wnk1b WNK lysine deficient protein kinase 1b, Danio rerio

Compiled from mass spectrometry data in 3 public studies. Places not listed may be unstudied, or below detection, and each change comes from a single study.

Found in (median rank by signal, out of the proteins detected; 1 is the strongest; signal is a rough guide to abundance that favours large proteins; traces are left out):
larval trunk [rank 1300 of 5700 (1 study)]
heart atrium [rank 490 of 830 (1 study)]
atrium [rank 3100 of 5300 (1 study)]
ventricle [rank 3500 of 5000 (1 study)]